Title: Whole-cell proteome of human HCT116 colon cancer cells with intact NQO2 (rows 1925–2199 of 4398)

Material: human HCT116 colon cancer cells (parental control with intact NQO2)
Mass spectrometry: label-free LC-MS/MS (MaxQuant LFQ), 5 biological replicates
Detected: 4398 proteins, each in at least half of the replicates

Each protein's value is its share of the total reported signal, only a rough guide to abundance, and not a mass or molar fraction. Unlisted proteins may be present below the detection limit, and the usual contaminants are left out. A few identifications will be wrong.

Rank	Symbol	Abundance (ppm)	Found in
1925	DECR1	43	5/5
1926	EXT2	43	5/5
1927	RPRD2	43	5/5
1928	PAK4	43	5/5
1929	POLR1E	43	5/5
1930	BUD31	43	5/5
1931	DDX56	43	5/5
1932	EXOSC6	43	5/5
1933	ELP2	43	5/5
1934	RABGGTA	42	5/5
1935	PMM2	42	5/5
1936	PRPF31	42	5/5
1937	XRCC1	42	5/5
1938	CERS2	42	5/5
1939	NUDCD2	42	5/5
1940	EXOSC2	42	5/5
1941	CDK5RAP3	42	5/5
1942	RBM15	42	5/5
1943	NCEH1	42	5/5
1944	PRPSAP2	42	5/5
1945	TBL1XR1	42	5/5
1946	HEBP2	42	5/5
1947	KIF2C	42	5/5
1948	ARHGEF2	42	5/5
1949	EPS8	42	5/5
1950	CCDC86	42	5/5
1951	DNAJB6	42	5/5
1952	NOP53	42	5/5
1953	BCL2L13	42	5/5
1954	MLF2	42	5/5
1955	XRCC4	42	5/5
1956	CDK9	42	5/5
1957	SLC25A1	41	5/5
1958	SMN1	41	5/5
1959	PDCL3	41	5/5
1960	RGS10	41	5/5
1961	NOL6	41	5/5
1962	ZNF638	41	5/5
1963	NDUFV2	41	5/5
1964	MEMO1	41	5/5
1965	ENOPH1	41	5/5
1966	S100A4	41	5/5
1967	HSPBP1	41	5/5
1968	MAD2L1	41	5/5
1969	PELP1	41	5/5
1970	CDH3	41	5/5
1971	CFL2	41	5/5
1972	CHTOP	41	5/5
1973	ARIH1	41	5/5
1974	DIDO1	41	5/5
1975	CHCHD2/CHCHD2P9	41	5/5
1976	DENR	41	5/5
1977	ARPC3	41	5/5
1978	ATP5MK	41	5/5
1979	OAS3	41	5/5
1980	FNDC3A	41	5/5
1981	DCAF13	41	5/5
1982	MMUT	41	5/5
1983	CHMP5	41	5/5
1984	SFXN3	41	5/5
1985	LARP7	40	5/5
1986	CHMP1A	40	5/5
1987	PNO1	40	5/5
1988	PIN1	40	5/5
1989	MYDGF	40	5/5
1990	YKT6	40	5/5
1991	PCM1	40	5/5
1992	NCOA5	40	5/5
1993	MRPL4	40	5/5
1994	IDI1	40	5/5
1995	RAB3GAP1	40	5/5
1996	SURF6	40	5/5
1997	SNRPG/SNRPGP15	40	5/5
1998	JMJD6	40	5/5
1999	SRSF5	40	5/5
2000	CISD1	40	5/5
2001	CIAO2B	40	5/5
2002	CSRP1	40	5/5
2003	NT5C2	40	5/5
2004	SLC25A10	40	5/5
2005	MAP4K4	40	5/5
2006	HIP1R	40	5/5
2007	DDX20	40	5/5
2008	ERGIC1	40	5/5
2009	STX7	40	5/5
2010	UTRN	40	5/5
2011	PPP6R1	40	5/5
2012	MSI2	40	5/5
2013	ASL	40	5/5
2014	MTX2	39	5/5
2015	MRPS2	39	5/5
2016	ARL3	39	5/5
2017	LEMD3	39	5/5
2018	ISOC1	39	5/5
2019	SYPL1	39	5/5
2020	SP100	39	5/5
2021	SPTLC2	39	5/5
2022	PPIL4	39	5/5
2023	ADGRE5	39	5/5
2024	DPYSL3	39	5/5
2025	HPF1	39	5/5
2026	LARS2	39	5/5
2027	PPP6C	39	5/5
2028	RSU1	39	5/5
2029	NDRG3	39	5/5
2030	NDUFB9	39	5/5
2031	NIPSNAP2	39	5/5
2032	PIP4K2C	39	5/5
2033	PRKRA	39	5/5
2034	AKR1B1	39	5/5
2035	CDC20	39	5/5
2036	RB1	39	5/5
2037	MRPS9	38	5/5
2038	ZNF622	38	5/5
2039	SLC4A1AP	38	5/5
2040	MAP2K2	38	5/5
2041	GPHN	38	5/5
2042	SLC25A11	38	5/5
2043	UBE2H	38	5/5
2044	HMGCS1	38	5/5
2045	SUMF2	38	5/5
2046	ZC3H4	38	5/5
2047	GPRC5A	38	5/5
2048	LTV1	38	5/5
2049	PITHD1	38	5/5
2050	ARMT1	38	5/5
2051	WDR44	38	5/5
2052	NUP214	38	5/5
2053	PARN	38	5/5
2054	NDUFAB1	38	5/5
2055	ARPC4	38	5/5
2056	CBX8	38	5/5
2057	WTAP	38	5/5
2058	RAP1GDS1	37	5/5
2059	UTP6	37	5/5
2060	FNTA	37	5/5
2061	MYO1D	37	5/5
2062	ERI1	37	5/5
2063	MRPL40	37	5/5
2064	NDUFS8	37	5/5
2065	CLIP1	37	5/5
2066	VAMP3/VAMP2	37	5/5
2067	ARID1A	37	5/5
2068	MVD	37	5/5
2069	CUL5	37	5/5
2070	PNPO	37	5/5
2071	MPRIP	37	5/5
2072	MTX1	37	5/5
2073	PODXL	37	5/5
2074	IMPDH1	37	5/5
2075	GOLGA3	37	5/5
2076	RNMT	37	5/5
2077	PPP1R10	37	5/5
2078	GIT1	37	5/5
2079	UCK2	37	5/5
2080	CWC15	37	5/5
2081	MRPL46	37	5/5
2082	HEATR6	37	5/5
2083	MTPAP	37	5/5
2084	IRF2BPL	37	5/5
2085	HLTF	37	5/5
2086	RAP2C	36	5/5
2087	GAR1	36	5/5
2088	CNPY3	36	5/5
2089	UBE4A	36	5/5
2090	MAGED2	36	5/5
2091	SCO1	36	5/5
2092	MAP2K3	36	5/5
2093	EMC1	36	5/5
2094	AIP	36	5/5
2095	NUP88	36	5/5
2096	NDUFA12	36	5/5
2097	RCOR1/RCOR3	36	5/5
2098	CLNS1A	36	5/5
2099	PPIL1	36	5/5
2100	PPM1A	36	5/5
2101	SGPL1	36	5/5
2102	NFKB1	36	5/5
2103	REXO2	36	5/5
2104	TK1	36	5/5
2105	MALSU1	36	5/5
2106	F3	36	5/5
2107	XPNPEP3	36	5/5
2108	UFM1	35	5/5
2109	BLM	35	4/5
2110	OXSR1	35	5/5
2111	DDX49	35	5/5
2112	MAP2K4	35	5/5
2113	USP24	35	5/5
2114	TMEM43	35	5/5
2115	NFIC	35	5/5
2116	PTGFRN	35	5/5
2117	METTL15	35	5/5
2118	FAM83H	35	5/5
2119	TRIP12	35	5/5
2120	MRPL24	35	5/5
2121	IWS1	35	5/5
2122	SNAP23	35	5/5
2123	ADAM9	35	5/5
2124	SPATS2	35	5/5
2125	RRM2B	35	5/5
2126	NELFA	35	5/5
2127	BRI3BP	35	5/5
2128	ABCF3	35	5/5
2129	LLPH	35	5/5
2130	DHCR24	35	5/5
2131	CRNKL1	35	5/5
2132	DOCK5	35	5/5
2133	AGO1	35	5/5
2134	PDIA5	35	5/5
2135	VIRMA	35	5/5
2136	BAIAP2L1	35	5/5
2137	DHX38	35	5/5
2138	GOLGA4	35	5/5
2139	CZIB	35	5/5
2140	RABGGTB	35	5/5
2141	ANKRD17	35	5/5
2142	PHF5A	34	5/5
2143	ADIRF	34	5/5
2144	GNAI1	34	5/5
2145	RDH11	34	5/5
2146	WDR33	34	5/5
2147	INTS3	34	5/5
2148	EXOSC7	34	5/5
2149	CPD	34	5/5
2150	HELLS	34	5/5
2151	NCAPH	34	5/5
2152	GSK3B	34	5/5
2153	PGRMC2	34	5/5
2154	TERF2	34	5/5
2155	EYA3	34	5/5
2156	GPX1	34	5/5
2157	ERRFI1	34	5/5
2158	ALDH16A1	34	5/5
2159	RAB8A	34	5/5
2160	RPL7L1	34	5/5
2161	CTCF	34	5/5
2162	CNOT2	34	5/5
2163	MGME1	34	5/5
2164	GTF2H3	34	5/5
2165	NOC4L	34	5/5
2166	GYS1	34	5/5
2167	MALT1	34	5/5
2168	UBE2E2/UBE2E1	34	5/5
2169	ATP6V1H	34	5/5
2170	FRG1	34	5/5
2171	RAB3GAP2	33	5/5
2172	PEA15	33	5/5
2173	SNX5	33	5/5
2174	WDR82	33	5/5
2175	VCPIP1	33	5/5
2176	PWP1	33	5/5
2177	EIF2B4	33	5/5
2178	MCFD2	33	5/5
2179	TOP2B	33	5/5
2180	GALK1	33	5/5
2181	DHX37	33	5/5
2182	CA2	33	5/5
2183	ERBIN	33	5/5
2184	KIF4A	33	5/5
2185	YME1L1	33	5/5
2186	SH3BGRL	33	5/5
2187	SHC1	33	5/5
2188	MOB1A/MOB1B	33	5/5
2189	MRPL48	33	5/5
2190	SAP30BP	33	5/5
2191	MRPL39	33	5/5
2192	NDUFA8	33	5/5
2193	CISD2	33	5/5
2194	QTRT2	33	5/5
2195	ALG2	33	5/5
2196	NDUFB11	33	5/5
2197	DTD1	33	5/5
2198	WDR46	33	5/5
2199	APC	32	5/5